== Mitotic chromosome and X-chromosome-associated protein mix-1 (mix-1) in Caenorhabditis elegans ==

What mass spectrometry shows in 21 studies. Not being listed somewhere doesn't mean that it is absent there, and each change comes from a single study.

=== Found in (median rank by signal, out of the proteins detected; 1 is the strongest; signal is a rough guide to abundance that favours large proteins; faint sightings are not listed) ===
- embryo [#1100 of 1900 (1 study)]
- gonad [#1200 of 2500 (1 study)]
- whole animal [#1800 of 5000 (3 studies, 1300 to 2200)]
- young adult [#1800 of 5200 (2 studies, 1100 to 2500)]
- whole organism [#2100 of 4100 (6 studies, 420 to 2600)]
- whole body [#3400 of 5300 (4 studies, 1700 to 3600)]
- L4 larva [#3700 of 6000 (1 study)]

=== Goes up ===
- day 6 vs day 0, wild type [insoluble protein aggregates from Caenorhabditis elegans]: 2.5x (n=3)
- day 15 vs day 1 of adulthood, wild type [whole adult C. elegans worms]: 1.9x (n=4)
- cisplatin (300 ug/ml, 6 h) vs untreated, in sek-1 mutants [1-day-old adult Caenorhabditis elegans sek-1 mutant worms]: 1.3x (n=4)

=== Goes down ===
- added Hsp17 vs no added chaperone [soluble fraction of lysate from non-synchronized hsp-17 deletion Caenorhabditis elegans heated at 37 °C]: 1.5x (n=4)

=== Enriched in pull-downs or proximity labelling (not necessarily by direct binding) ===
- anti-Lys48-linked polyubiquitin IP vs anti-FLAG control IP [immunoprecipitates from wild-type Caenorhabditis elegans at day 5 of adulthood]: quantified only in K48 polyUb IP (n=3)
- Sip1 pull-down vs pre-immune serum control, at 20 °C [antiserum co-immunoprecipitations from lysate of mixed-stage Caenorhabditis elegans worms]: 4.9x (n=3)
- Hsp16.2 pull-down vs pre-immune serum control, at 20 °C [antiserum co-immunoprecipitations from lysate of mixed-stage Caenorhabditis elegans worms]: 5.3x (n=3)
- Sip1 pull-down vs pre-immune serum control, at 37 °C [antiserum co-immunoprecipitations from lysate of mixed-stage Caenorhabditis elegans worms]: 3.7x (n=3)
- Hsp16.2 pull-down vs pre-immune serum control, at 37 °C [antiserum co-immunoprecipitations from lysate of mixed-stage Caenorhabditis elegans worms]: 3.4x (n=3)
- UV-crosslinked vs non-crosslinked oligo(dT) capture, vhl-1(ok161) mutant [oligo(dT) pull-downs from young adult vhl-1(ok161) mutant Caenorhabditis elegans worms]: 45x (n=2)
- UNC-45-miniTurbo proximity labelling vs UNC-45-FLAG negative control [streptavidin pull-downs from young adult Caenorhabditis elegans with transgenes expressed in body wall muscle]: quantified only in UNC-45 miniTurbo (n=5)
- UNC-45-miniTurbo proximity labelling vs muscle cytosolic TurboID [streptavidin pull-downs from young adult Caenorhabditis elegans with transgenes expressed in body wall muscle]: quantified only in UNC-45 miniTurbo (n=5)